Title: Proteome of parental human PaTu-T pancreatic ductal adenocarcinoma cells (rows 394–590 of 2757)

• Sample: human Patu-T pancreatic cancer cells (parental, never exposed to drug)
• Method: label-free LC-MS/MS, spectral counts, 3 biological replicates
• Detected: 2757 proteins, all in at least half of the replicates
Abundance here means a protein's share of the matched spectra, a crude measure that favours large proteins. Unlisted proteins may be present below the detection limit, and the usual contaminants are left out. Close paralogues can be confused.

Zinc phosphodiesterase ELAC protein 2 (ELAC2): 0.062%; Thioredoxin-dependent peroxide reductase, mitochondrial (PRDX3): 0.062%; Leucine-rich repeat-containing protein 59 (LRRC59): 0.062%; Glutamine--fructose-6-phosphate aminotransferase [isomerizing] 1 (GFPT1): 0.062%; Protein SGT1 homolog (SUGT1): 0.062%; Non-selective voltage-gated ion channel VDAC3 (VDAC3): 0.061%; ADP-ribosylation factor 1 (ARF1): 0.061%; Purine nucleoside phosphorylase (PNP): 0.061%; Proteasome subunit beta type-4 (PSMB4): 0.061%.
NADH-ubiquinone oxidoreductase 75 kDa subunit, mitochondrial (NDUFS1): 0.061%; Integrin alpha-3 (ITGA3): 0.061%; HEAT repeat-containing protein 1 (HEATR1): 0.06%; Dynactin subunit 2 (DCTN2): 0.06%; Core histone macro-H2A.1 (MACROH2A1): 0.06%; Poly(U)-binding-splicing factor PUF60 (PUF60): 0.059%; Glucose-6-phosphate 1-dehydrogenase (G6PD): 0.059%; 3-hydroxyacyl-CoA dehydrogenase type-2 (HSD17B10): 0.059%; Eukaryotic translation initiation factor 3 subunit I (EIF3I): 0.059%.
Calpain small subunit 1 (CAPNS1): 0.059%; SERPINE1 mRNA-binding protein 1 (SERBP1): 0.059%; Heme oxygenase 2 (HMOX2): 0.059%; Ubiquitin carboxyl-terminal hydrolase 5 (USP5): 0.059%; Synaptic vesicle membrane protein VAT-1 homolog (VAT1): 0.059%; BOS complex subunit NOMO3 (NOMO3/NOMO2): 0.059%; Histone H2A type 1 (H2AC11/H2AC7/H2AC12/…): 0.059%; Cell division cycle 5-like protein (CDC5L): 0.058%; Microtubule-associated protein RP/EB family member 1 (MAPRE1): 0.058%.
5'-3' exoribonuclease 2 (XRN2): 0.058%; Dolichyl-diphosphooligosaccharide--protein glycosyltransferase 48 kDa subunit (DDOST): 0.058%; DNA mismatch repair protein Msh6 (MSH6): 0.058%; Plastin-3 (PLS3): 0.058%; Small ribosomal subunit protein uS7 (RPS5): 0.058%; Omega-amidase NIT2 (NIT2): 0.057%; Nck-associated protein 1 (NCKAP1): 0.057%; Myoferlin (MYOF): 0.057%; Ubiquitin-like modifier-activating enzyme ATG7 (ATG7): 0.057%.
Dipeptidyl peptidase 3 (DPP3): 0.057%; Structural maintenance of chromosomes protein 2 (SMC2): 0.057%; Ribosomal L1 domain-containing protein 1 (RSL1D1): 0.057%; Aspartyl/asparaginyl beta-hydroxylase (ASPH): 0.057%; 26S proteasome regulatory subunit 6B (PSMC4): 0.057%; Small ribosomal subunit protein eS1 (RPS3A): 0.056%; rRNA 2'-O-methyltransferase fibrillarin (FBL): 0.056%; RNA-binding protein FXR1 (FXR1): 0.056%; 6-phosphogluconate dehydrogenase, decarboxylating (PGD): 0.056%.
Ras-related protein Rab-7a (RAB7A): 0.056%; Ran GTPase-activating protein 1 (RANGAP1): 0.056%; Small ribosomal subunit protein eS7 (RPS7): 0.056%; Heterogeneous nuclear ribonucleoprotein H3 (HNRNPH3): 0.056%; F-actin-capping protein subunit alpha-1 (CAPZA1): 0.056%; Peroxiredoxin-5, mitochondrial (PRDX5): 0.056%; Elongation factor 1-beta (EEF1B2): 0.056%; Exportin-5 (XPO5): 0.056%; 14-3-3 protein beta/alpha (YWHAB): 0.055%.
Malate dehydrogenase, cytoplasmic (MDH1): 0.055%; Structural maintenance of chromosomes flexible hinge domain-containing protein 1 (SMCHD1): 0.055%; Tryptophan--tRNA ligase, cytoplasmic (WARS1): 0.055%; Acylamino-acid-releasing enzyme (APEH): 0.055%; Exportin-T (XPOT): 0.055%; Small ribosomal subunit protein eS12 (RPS12): 0.055%; Proteasome subunit beta type-5 (PSMB5): 0.055%; Double-stranded RNA-specific adenosine deaminase (ADAR): 0.055%; Serine/threonine-protein phosphatase PP1-gamma catalytic subunit (PPP1CC): 0.054%.
Centrosomal protein of 170 kDa (CEP170): 0.054%; Proteasome subunit alpha type-5 (PSMA5): 0.054%; Spermidine synthase (SRM): 0.054%; Nuclear factor NF-kappa-B p100 subunit (NFKB2): 0.054%; Signal recognition particle subunit SRP72 (SRP72): 0.054%; Asparagine synthetase [glutamine-hydrolyzing] (ASNS): 0.054%; Dynactin subunit 1 (DCTN1): 0.054%; Serpin B6 (SERPINB6): 0.054%; Annexin A6 (ANXA6): 0.053%.
Importin-9 (IPO9): 0.053%; ATP synthase peripheral stalk subunit OSCP, mitochondrial (ATP5PO): 0.053%; Peptidyl-prolyl cis-trans isomerase B (PPIB): 0.053%; Golgi apparatus protein 1 (GLG1): 0.053%; Coronin-1C (CORO1C): 0.053%; Alpha-taxilin (TXLNA): 0.053%; ATP-dependent RNA helicase DDX19A (DDX19A): 0.052%; Isocitrate dehydrogenase [NADP] cytoplasmic (IDH1): 0.052%; Tight junction protein 1 (TJP1): 0.052%.
Solute carrier family 25 member 3 (SLC25A3): 0.052%; Glycogen phosphorylase, brain form (PYGB): 0.052%; Exosome RNA helicase MTR4 (MTREX): 0.052%; 26S proteasome non-ATPase regulatory subunit 7 (PSMD7): 0.052%; Structural maintenance of chromosomes protein 1A (SMC1A): 0.052%; Actin-related protein 2/3 complex subunit 1B (ARPC1B): 0.052%; Chromobox protein homolog 3 (CBX3): 0.052%; Neutral amino acid transporter B(0) (SLC1A5): 0.052%; RRP12-like protein (RRP12): 0.052%.
ATP-binding cassette sub-family E member 1 (ABCE1): 0.051%; Large ribosomal subunit protein uL11 (RPL12): 0.051%; Large ribosomal subunit protein uL1 (RPL10A): 0.051%; Ephrin type-A receptor 2 (EPHA2): 0.051%; Methionine aminopeptidase 2 (METAP2): 0.051%; Actin-related protein 3 (ACTR3): 0.051%; 26S proteasome non-ATPase regulatory subunit 13 (PSMD13): 0.051%; Poly(rC)-binding protein 2 (PCBP2): 0.051%; D-3-phosphoglycerate dehydrogenase (PHGDH): 0.051%.
Phosphoglucomutase-1 (PGM1): 0.051%; FAS-associated factor 2 (FAF2): 0.051%; Ribosome-binding protein 1 (RRBP1): 0.051%; Tyrosine--tRNA ligase, cytoplasmic (YARS1): 0.05%; GTP-binding protein 4 (GTPBP4): 0.05%; Heterogeneous nuclear ribonucleoprotein D-like (HNRNPDL): 0.05%; Protein RCC2 (RCC2): 0.05%; Structural maintenance of chromosomes protein 4 (SMC4): 0.05%; THO complex subunit 4 (ALYREF): 0.05%.
Ras-related protein Rab-2A (RAB2A): 0.05%; Paxillin (PXN): 0.05%; DNA repair nuclease/redox regulator APEX1 (APEX1): 0.05%; UV excision repair protein RAD23 homolog B (RAD23B): 0.05%; Eukaryotic translation initiation factor 3 subunit M (EIF3M): 0.05%; Prohibitin 1 (PHB1): 0.05%; COP9 signalosome complex subunit 4 (COPS4): 0.05%; Guanine nucleotide-binding protein G(I)/G(S)/G(T) subunit beta-1 (GNB1): 0.05%; Apoptosis-inducing factor 1, mitochondrial (AIFM1): 0.05%.
Spliceosome associated factor 3, U4/U6 recycling protein (SART3): 0.049%; FMR1-interacting protein NUFIP2 (NUFIP2): 0.049%; Sideroflexin-1 (SFXN1): 0.049%; Prohibitin-2 (PHB2): 0.049%; Transcription elongation factor SPT6 (SUPT6H): 0.049%; Zinc finger RNA-binding protein (ZFR): 0.048%; 26S proteasome non-ATPase regulatory subunit 6 (PSMD6): 0.048%; Histone H1.4 (H1-4): 0.048%; Very-long-chain 3-oxoacyl-CoA reductase (HSD17B12): 0.048%.
Ras-related protein Rab-1B (RAB1B): 0.048%; Triple functional domain protein (TRIO): 0.048%; RNA-binding protein 25 (RBM25): 0.048%; Adenylate kinase 2, mitochondrial (AK2): 0.048%; Calumenin (CALU): 0.048%; 26S proteasome non-ATPase regulatory subunit 4 (PSMD4): 0.048%; Fatty acid-binding protein 5 (FABP5): 0.048%; Delta-1-pyrroline-5-carboxylate synthase (ALDH18A1): 0.048%; Pyruvate dehydrogenase E1 component subunit beta, mitochondrial (PDHB): 0.048%.
Catenin delta-1 (CTNND1): 0.048%; Insulin-like growth factor 2 mRNA-binding protein 2 (IGF2BP2): 0.047%; Leucine-rich repeat flightless-interacting protein 1 (LRRFIP1): 0.047%; Adenylosuccinate synthetase isozyme 2 (ADSS2): 0.047%; ELAV-like protein 1 (ELAVL1): 0.047%; Actin, cytoplasmic 2 (ACTG1): 0.047%; Proteasome subunit alpha type-4 (PSMA4): 0.047%; Cytoplasmic dynein 1 light intermediate chain 1 (DYNC1LI1): 0.047%; Prolyl endopeptidase (PREP): 0.047%.
Mitochondrial import receptor subunit TOM34 (TOMM34): 0.047%; General transcription factor II-I (GTF2I): 0.047%; Heterogeneous nuclear ribonucleoprotein D0 (HNRNPD): 0.046%; Obg-like ATPase 1 (OLA1): 0.046%; Large ribosomal subunit protein eL30 (RPL30): 0.046%; Glutathione reductase, mitochondrial (GSR): 0.046%; Actin-like protein 6A (ACTL6A): 0.046%; Large ribosomal subunit protein P1 (RPLP1): 0.046%; Condensin complex subunit 2 (NCAPH): 0.046%.
Nuclear pore membrane glycoprotein 210 (NUP210): 0.046%; DNA mismatch repair protein Msh2 (MSH2): 0.046%; Isoleucine--tRNA ligase, mitochondrial (IARS2): 0.046%; SWI/SNF complex subunit SMARCC1 (SMARCC1): 0.046%; Cytoplasmic dynein 1 intermediate chain 2 (DYNC1I2): 0.046%; Rab GDP dissociation inhibitor alpha (GDI1): 0.046%; Ubiquitin carboxyl-terminal hydrolase 10 (USP10): 0.046%; Splicing factor 3A subunit 3 (SF3A3): 0.046%; Protein RRP5 homolog (PDCD11): 0.046%.
Superoxide dismutase [Cu-Zn] (SOD1): 0.046%; ADP/ATP translocase 1 (SLC25A4): 0.045%; 26S proteasome non-ATPase regulatory subunit 12 (PSMD12): 0.045%; Annexin A3 (ANXA3): 0.045%; Cysteine and histidine-rich domain-containing protein 1 (CHORDC1): 0.045%; Eukaryotic translation initiation factor 3 subunit F (EIF3F): 0.045%; Twinfilin-2 (TWF2): 0.045%; Tubulin beta-8 chain (TUBB8): 0.045%; Septin-7 (SEPTIN7): 0.045%.
Polyribonucleotide nucleotidyltransferase 1, mitochondrial (PNPT1): 0.045%; Annexin A4 (ANXA4): 0.045%; Gem-associated protein 5 (GEMIN5): 0.045%; Nascent polypeptide-associated complex subunit alpha (NACA): 0.045%; Phenylalanine--tRNA ligase beta subunit (FARSB): 0.045%; Alpha-soluble NSF attachment protein (NAPA): 0.045%; CAP-Gly domain-containing linker protein 1 (CLIP1): 0.045%; Small ribosomal subunit protein eS6 (RPS6): 0.044%; Adenine phosphoribosyltransferase (APRT): 0.044%.
Activator of 90 kDa heat shock protein ATPase homolog 1 (AHSA1): 0.044%; Interleukin-1 alpha (IL1A): 0.044%; Activated RNA polymerase II transcriptional coactivator p15 (SUB1): 0.044%; Four and a half LIM domains protein 1 (FHL1): 0.044%; Apoptotic chromatin condensation inducer in the nucleus (ACIN1): 0.044%; Far upstream element-binding protein 3 (FUBP3): 0.044%; High mobility group protein HMG-I/HMG-Y (HMGA1): 0.044%; Eukaryotic translation initiation factor 4B (EIF4B): 0.044%; Stomatin-like protein 2, mitochondrial (STOML2): 0.044%.
Glutaminase kidney isoform, mitochondrial (GLS): 0.044%; Lactoylglutathione lyase (GLO1): 0.044%; Tyrosine--tRNA ligase, mitochondrial (YARS2): 0.044%; S-phase kinase-associated protein 1 (SKP1): 0.044%; Importin-4 (IPO4): 0.044%; DNA-directed RNA polymerase I subunit RPA34 (POLR1G): 0.043%; RNA-splicing ligase RtcB homolog (RTCB): 0.043%; Actin-related protein 2 (ACTR2): 0.043%.